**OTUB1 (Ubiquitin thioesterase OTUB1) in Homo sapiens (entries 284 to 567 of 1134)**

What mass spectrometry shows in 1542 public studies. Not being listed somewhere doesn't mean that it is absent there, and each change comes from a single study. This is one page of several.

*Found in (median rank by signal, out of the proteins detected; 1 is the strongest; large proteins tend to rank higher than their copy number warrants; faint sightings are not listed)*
colon cancer cells  #790 of 6100 (1 study)
HEK293T cells (Homo sapiens with Severe acute respiratory syndrome coronavirus 2)  #730 of 5200 (1 study)
synovial fibroblasts  #780 of 6000 (1 study)
HFF-1 cells (Homo sapiens with Monkeypox virus)  #560 of 3000 (1 study)
iPSC-derived microglia  #700 of 4800 (4 studies, 510 to 1000)
retina  #650 of 4100 (2 studies, 360 to 940)
Mono-Mac-6 cells  #790 of 6000 (1 study)
NCI-H1975 cells  #760 of 5500 (2 studies, 630 to 880)
chronic lymphocytic leukemia cells  #630 of 3800 (3 studies, 300 to 920)
MCF7 and T47D cells  #880 of 7400 (1 study)
Hs 766T cells  #500 of 2400 (2 studies, 440 to 560)
KYSE-270 cells  #930 of 8300 (1 study)
THP-1 macrophages  #650 of 4000 (10 studies, middle half 480 to 900)
iPSC-derived retinal pigment epithelium  #900 of 7600 (1 study)
colon goblet cells  #850 of 6800 (1 study)
Capan-2 cells  #510 of 2400 (3 studies, 430 to 600)
iPSC-derived cortical neurons  #760 of 5500 (2 studies, 510 to 1000)
CFPAC-1 cells  #480 of 2200 (2 studies, 410 to 560)
A1847 cells  #690 of 4400 (1 study)
HCT-15 cells  #800 of 5900 (2 studies, 460 to 1100)
SUM159PT cells  #780 of 5600 (5 studies, 400 to 3300)
LNCaP cells  #730 of 5000 (8 studies, middle half 570 to 1000)
EOL-1 cells  #800 of 5900 (1 study)
hTERT RPE-1 cells  #880 of 7100 (3 studies, 640 to 2000)
Ramos cells  #700 of 4500 (5 studies, 460 to 840)
RPMI-8226 cells  #730 of 4900 (3 studies, 520 to 1200)
bronchial epithelial cells  #710 of 4600 (2 studies, 370 to 1000)
ALL-SIL cells  #600 of 3300 (1 study)
medulla oblongata  #570 of 2900 (1 study)
glioma stem cells  #880 of 7000 (3 studies, 440 to 1100)
dermal interstitial fluid  #380 of 1300 (1 study)
brain organoids (Homo sapiens with Oropouche virus)  #760 of 5200 (1 study)
kidney tubular epithelial cells  #1000 of 9200 (1 study)
iPSC-derived midbrain progenitor cells  #860 of 6700 (1 study)
colon organoids  #610 of 3300 (3 studies, 490 to 770)
anterior lens capsule  #780 of 5500 (1 study)
HCC827 cells  #710 of 4500 (2 studies, 510 to 910)
gingival fibroblasts (Homo sapiens with Human alphaherpesvirus 1)  #760 of 5200 (1 study)
SUP-T1 cells  #550 of 2700 (2 studies, 480 to 620)
UPMM2 cells  #580 of 3000 (1 study)
SK-OV-3 cells  #700 of 4400 (4 studies, 460 to 760)
HPDE cells  #540 of 2500 (1 study)
monocyte-derived macrophages  #660 of 3900 (10 studies, middle half 550 to 1100)
tonsil  #640 of 3600 (2 studies, 580 to 700)
MelJuSo cells  #760 of 5000 (2 studies, 610 to 900)
monocytes  #580 of 2900 (4 studies, 520 to 670)
induced neurons  #820 of 5900 (5 studies, 520 to 3300)
KARPAS-45 cells  #620 of 3400 (1 study)
HEK293T cells  #780 of 5300 (45 studies, middle half 500 to 1100)
SD-1 cells  #820 of 5700 (1 study)
SeAx cells  #640 of 3500 (1 study)
SET-2 cells  #830 of 5900 (1 study)
meibomian gland carcinoma cells  #660 of 3800 (1 study)
left atrium  #790 of 5300 (1 study)
MUTZ-3 cells  #700 of 4200 (1 study)
C3A cells  #640 of 3400 (1 study)
RPTEC/TERT1 cells  #630 of 3300 (2 studies, 580 to 680)
A549-hACE2 cells  #890 of 6700 (1 study)
thyroid gland  #700 of 4100 (2 studies, 530 to 870)
SW48 cells  #630 of 3400 (1 study)
ECRF24 cells  #630 of 3300 (1 study)
transplanted colon organoids  #750 of 4700 (1 study)
293T cells (Homo sapiens with Severe acute respiratory syndrome coronavirus 2)  #950 of 7600 (1 study)
soleus muscle  #750 of 4700 (2 studies, 570 to 930)
meninges  #580 of 2800 (2 studies, 430 to 730)
MCF10A cells  #740 of 4500 (10 studies, middle half 670 to 940)
A549-hACE2 cells (Homo sapiens with Severe acute respiratory syndrome coronavirus 2)  #900 of 6700 (1 study)
MDA-MB-436 cells  #450 of 1600 (1 study)
WaGa cells (Homo sapiens with Merkel cell polyomavirus)  #710 of 4200 (1 study)
glioblastoma stem cells  #650 of 3400 (1 study)
ML-2 cells  #850 of 5800 (1 study)
RCC4 cells  #880 of 6300 (1 study)
KM12C cells  #920 of 6800 (1 study)
AML cells  #860 of 6000 (3 studies, 590 to 870)
KG-1 cells  #870 of 6000 (1 study)
platelets  #620 of 3100 (7 studies, 460 to 1500)
jejunal mucosa  #900 of 6400 (1 study)
SUIT-2.028 cells  #470 of 1700 (1 study)
low-grade serous ovarian carcinoma cell lines  #830 of 5500 (1 study)
MV4-11 cells  #900 of 6300 (6 studies, 460 to 1200)
H4 cells  #810 of 5100 (1 study)
coronary artery smooth muscle cells  #700 of 3800 (1 study)
imBMEP-A cells  #670 of 3500 (1 study)
ME-1 cells  #860 of 5800 (1 study)
midbrain organoids  #750 of 4400 (2 studies, 330 to 1200)
MOLT-4 cells  #850 of 5600 (2 studies, 720 to 990)
293T cells  #840 of 5400 (2 studies, 690 to 990)
neuroepithelial stem cells  #650 of 3200 (1 study)
hCMEC/D3 cells  #850 of 5500 (2 studies, 840 to 860)
CD8+ T cells  #560 of 2400 (4 studies, 530 to 780)
Patu-T cells  #600 of 2800 (1 study)
HSB-2 cells  #660 of 3300 (1 study)
liver metastasis  #960 of 7000 (1 study)
bone marrow leukemic blasts  #540 of 2200 (1 study)
pancreatic stellate cells  #750 of 4200 (1 study)
CCRF-CEM cells  #690 of 3600 (1 study)
MKL-1 cells (Homo sapiens with Merkel cell polyomavirus)  #720 of 3900 (1 study)
gastric tumor tissue immune cells  #460 of 1600 (1 study)
SK-N-BE(2) cells  #930 of 6600 (2 studies, 720 to 1100)
tear fluid and conjunctival cells  #380 of 1100 (1 study)
T-REx-293 cells  #970 of 7100 (2 studies, 830 to 1100)
HEL92.1.7 cells  #880 of 5800 (1 study)
OMM2.5 cells  #670 of 3400 (1 study)
red blood cells  #320 of 760 (5 studies, 300 to 490)
MM.1S cells  #870 of 5600 (8 studies, middle half 690 to 1400)
OVCAR-8 cells  #900 of 6000 (3 studies, 330 to 1500)
cancer-associated fibroblasts  #950 of 6700 (2 studies, 940 to 960)
type 1 skeletal muscle fibers  #510 of 1900 (1 study)
T24 cells  #640 of 3000 (3 studies, 410 to 1400)
cultured breast cell line  #970 of 6900 (1 study)
HaCaT cells  #580 of 2500 (9 studies, middle half 490 to 610)
Expi293F cells  #680 of 3400 (1 study)
CHLA-266 cells  #610 of 2700 (1 study)
P12-ICHIKAWA cells  #670 of 3300 (1 study)
BJ-5ta cells  #940 of 6400 (1 study)
OCI-AML3 cells  #770 of 4300 (3 studies, 740 to 880)
SK-HEP-1 cells  #710 of 3600 (1 study)
U2OS cells  #820 of 5000 (19 studies, middle half 580 to 1200)
HPB-ALL cells  #670 of 3200 (1 study)
KGN cells  #750 of 4100 (3 studies, 640 to 900)
skin  #660 of 3200 (12 studies, middle half 540 to 750)
bone marrow  #730 of 3800 (2 studies, 640 to 810)
AC16 cells  #950 of 6500 (2 studies, 780 to 1100)
A549 cells (Homo sapiens with Human adenovirus C serotype 5)  #880 of 5600 (1 study)
THP-1 cells (Homo sapiens with Semliki Forest virus)  #830 of 4900 (1 study)
MOLT-16 cells  #680 of 3400 (1 study)
K562 cells  #900 of 5900 (24 studies, middle half 680 to 1200)
NCI-H660 cells  #1100 of 9500 (1 study)
podocytes  #580 of 2400 (1 study)
articular chondrocytes  #1000 of 7200 (1 study)
BT40 cells  #800 of 4600 (1 study)
MDA-MB-231-LM2 cells  #890 of 5600 (1 study)
WM-266-4 cells  #590 of 2500 (1 study)
adrenal gland  #940 of 6300 (3 studies, 330 to 1100)
Kasumi-1 cells  #800 of 4500 (3 studies, 790 to 1500)
A375R cells  #900 of 5600 (1 study)
SU.86.86 cells  #1100 of 7900 (1 study)
SUIT-2 cells  #570 of 2300 (2 studies, 510 to 630)
ACHN cells  #700 of 3400 (1 study)
SaOS-2 cells  #1000 of 7000 (1 study)
HT-29 cells  #1000 of 7100 (6 studies, 420 to 2800)
skeletal muscle organoids  #360 of 920 (1 study)
OCI-AML2 cells  #870 of 5200 (2 studies, 770 to 970)
HCA2 fibroblasts  #530 of 2000 (1 study)
right ventricle myocardium  #620 of 2600 (1 study)
HPAC cells  #590 of 2400 (3 studies, 470 to 1100)
UPMM3 cells  #680 of 3200 (1 study)
prostate tumor xenograft  #470 of 1500 (1 study)
UM-UC-3 cells  #780 of 4100 (2 studies, 670 to 890)
tumor pericytes  #900 of 5600 (1 study)
HPNE cells  #850 of 4900 (1 study)
NCI-H2030 cells  #910 of 5600 (2 studies, 710 to 1100)
CD34+ hematopoietic stem/progenitor cells  #1000 of 7000 (1 study)
H1792 cells  #660 of 2900 (1 study)
LPS141 cells  #990 of 6600 (1 study)
brain parenchyma  #290 of 570 (1 study)
SK-BR-3 cells  #910 of 5600 (3 studies, 740 to 1200)
lung tumor  #840 of 4700 (5 studies, 580 to 1600)
NALM-6 cells  #1100 of 8100 (1 study)
OCI-AML5 cells  #940 of 5900 (1 study)
regulatory T cells  #680 of 3100 (1 study)
BE(2)-C cells  #910 of 5400 (2 studies, 690 to 1100)
HepG2 cells  #940 of 5800 (21 studies, middle half 610 to 1600)
Calu-3 cells (Homo sapiens with Severe acute respiratory syndrome coronavirus 2)  #1100 of 7400 (4 studies, 630 to 2100)
Caki-2 cells  #700 of 3300 (1 study)
Caki-1 cells  #580 of 2200 (3 studies, 320 to 950)
glioblastoma  #720 of 3400 (8 studies, middle half 550 to 1200)
pancreas  #830 of 4500 (5 studies, 580 to 860)
HL-60 cells  #840 of 4600 (6 studies, 410 to 1200)
MO3.13 cells  #550 of 2000 (3 studies, 420 to 730)
brainstem organoids  #680 of 3000 (1 study)
blood neutrophils  #770 of 3800 (9 studies, middle half 720 to 820)
JHOC-5 cells  #1000 of 6900 (2 studies, 680 to 1400)
umbilical vein endothelial cells  #800 of 4100 (6 studies, 540 to 1000)
circulating osteoprogenitor cells  #670 of 2900 (1 study)
blood  #570 of 2100 (2 studies, 350 to 780)
iPS cells  #720 of 3400 (5 studies, 620 to 860)
skin fibroblasts  #800 of 4100 (9 studies, middle half 740 to 880)
iPSC-derived cardiomyocytes  #720 of 3300 (7 studies, 470 to 1400)
dermis  #630 of 2500 (2 studies, 620 to 640)
RD cells  #1100 of 7700 (2 studies, 590 to 1600)
PeTa cells  #760 of 3700 (1 study)
RS4;11 cells  #960 of 5800 (1 study)
Caco-2 cells (Homo sapiens with Severe acute respiratory syndrome coronavirus 2)  #900 of 5100 (4 studies, 860 to 930)
pancreatic tumor epithelium  #710 of 3200 (1 study)
retinal pigment epithelium  #1100 of 7100 (1 study)
gastric tumor tissue  #490 of 1500 (1 study)
granulosa cells  #810 of 4000 (4 studies, 630 to 1200)
olfactory neuroepithelial cells  #690 of 2900 (1 study)
pheochromocytoma cells  #770 of 3600 (1 study)
CD34+ bone marrow cells  #820 of 4100 (1 study)
cytotrophoblast progenitor cells  #690 of 2900 (1 study)
iPSC-derived neural stem cells (Homo sapiens with Zika virus)  #500 of 1500 (1 study)
UT-7 cells  #980 of 5900 (1 study)
H460 cells  #890 of 4800 (2 studies, 600 to 1200)
liver sinusoidal endothelial cells  #1100 of 6800 (1 study)
SIG-M5 cells  #980 of 5800 (1 study)
Huh7 xenograft tumor (Homo sapiens with Mus musculus)  #860 of 4400 (1 study)
SW480 cells  #1000 of 6500 (9 studies, middle half 730 to 1200)
H1688 cells  #600 of 2200 (1 study)
TIG-3 cells  #1100 of 6700 (1 study)
urothelial tumoroids  #800 of 3800 (1 study)
enteroids  #1000 of 6300 (1 study)
trophectoderm stem cells  #710 of 3000 (1 study)
skin mast cells  #700 of 2900 (1 study)
HD-MB03 cells  #860 of 4300 (2 studies, 640 to 1100)
iris  #680 of 2800 (1 study)
reticulocytes  #450 of 1200 (1 study)
embryo  #450 of 1200 (1 study)
internal thoracic artery endothelial cells  #720 of 3000 (1 study)
sperm  #750 of 3300 (8 studies, middle half 540 to 1000)
cartilage chondrocytes  #730 of 3100 (1 study)
T-ALL cells  #1100 of 7500 (1 study)
92-1 cells  #710 of 2900 (1 study)
SNU-423 cells  #1100 of 6600 (1 study)
pelvis  #970 of 5400 (1 study)
THP-1 cells  #880 of 4400 (19 studies, middle half 540 to 1200)
high-grade glioma  #780 of 3500 (2 studies, 760 to 800)
myoblasts (Homo sapiens with Zika virus)  #760 of 3300 (1 study)
embryonic stem cells  #1100 of 7100 (6 studies, 510 to 2000)
gastric cancer cell lines  #1100 of 7500 (1 study)
cancer cell lines  #1100 of 6900 (2 studies, 780 to 1400)
K029A cells  #1100 of 6600 (1 study)
iPSC-derived astrocytes (Homo sapiens with JC polyomavirus)  #1200 of 7600 (1 study)
HCC38 cells  #410 of 960 (1 study)
HFFF-TERT fibroblasts (Homo sapiens with human cytomegalovirus)  #1000 of 5800 (1 study)
dermal fibroblasts  #970 of 5300 (10 studies, middle half 720 to 1600)
PLB-985 cells  #1000 of 5900 (1 study)
oral squamous cell carcinoma  #900 of 4600 (1 study)
iPSC-derived neural stem cells (Homo sapiens with Dengue virus)  #520 of 1500 (1 study)
iPSC-derived astrocytes  #1100 of 6800 (4 studies, 420 to 2600)
colorectal tumor  #850 of 4000 (5 studies, 680 to 910)
RERF-LC-KJ cells  #760 of 3300 (1 study)
NCI-H23 cells  #990 of 5400 (2 studies, 430 to 1500)
HK-2 cells  #910 of 4600 (2 studies, 310 to 1500)
exocrine pancreas  #1000 of 5800 (2 studies, 600 to 1400)
pancreatic cancer cell lines  #790 of 3500 (1 study)
OPM-2 cells  #1200 of 8100 (1 study)
bone marrow mesenchymal stem cells  #850 of 4000 (3 studies, 690 to 1600)
iPSC-derived neuronal cells  #1200 of 7600 (1 study)
low-grade serous ovarian cancer cells  #780 of 3400 (1 study)
Huh1 cells  #1000 of 5900 (2 studies, 680 to 1400)
CD8+ CAR-T cells  #1100 of 6400 (1 study)
AMO-1 cells  #980 of 5300 (1 study)
LM3 cells  #990 of 5300 (1 study)
ARPE-19 cells  #1100 of 6600 (2 studies, 800 to 1400)
frontal lobe  #740 of 3000 (1 study)
hematopoietic stem cells  #800 of 3500 (1 study)
colorectal adenoma  #980 of 5200 (2 studies, 740 to 1200)
SK-N-SH cells (Homo sapiens with Japanese encephalitis virus)  #770 of 3200 (1 study)
HMy2.C1R cells  #1200 of 7700 (1 study)
MIA PaCa-2 cells  #980 of 5100 (13 studies, middle half 660 to 1400)
DLD-1 cells  #890 of 4200 (8 studies, middle half 850 to 1200)
left ventricle myocardium  #720 of 2700 (2 studies, 510 to 930)
luminal progenitor cells  #1100 of 5800 (1 study)
urothelial tumor cells  #840 of 3700 (1 study)
intestinal epithelial cell monolayers  #1000 of 5500 (1 study)
LN-18 cells  #660 of 2300 (1 study)
breast tumor  #840 of 3700 (8 studies, middle half 620 to 1200)
CD4+ CAR-T cells  #990 of 5100 (1 study)
DAOY cells  #1100 of 5900 (2 studies, 720 to 1400)
HFFF2 cells  #1100 of 6700 (1 study)
intervertebral disc  #520 of 1400 (1 study)
infrarenal aorta  #670 of 2300 (1 study)
conventional CD4+ T cells  #760 of 3000 (1 study)
SK-N-SH cells (Homo sapiens with West Nile virus)  #790 of 3200 (1 study)
A431/CCKBR cells  #830 of 3500 (1 study)
dermal microvascular endothelial cells  #1100 of 6700 (2 studies, 670 to 1600)
colon mucosa  #860 of 3700 (4 studies, 770 to 920)
bone marrow mesenchymal progenitor cells  #820 of 3500 (1 study)
HLE-B3 cells  #950 of 4600 (1 study)
lymph node perfusate  #540 of 1500 (1 study)
BT12 cells  #680 of 2400 (1 study)
H1975 cells  #770 of 3000 (1 study)
RPE1 cells  #780 of 3000 (5 studies, 320 to 1200)
2102Ep cells  #800 of 3200 (1 study)
colon  #930 of 4300 (8 studies, middle half 840 to 1100)
PC-3 and PC-3M cells  #720 of 2600 (1 study)
gingival crevicular fluid (Homo sapiens with microbial community)  #700 of 2500 (1 study)
iPSC-derived neural stem cells  #550 of 1500 (1 study)
white blood cells  #650 of 2100 (2 studies, 340 to 970)
HCCLM3 cells  #1100 of 5800 (1 study)
esophageal epithelium  #720 of 2500 (1 study)
hepatocyte-like cells  #820 of 3300 (1 study)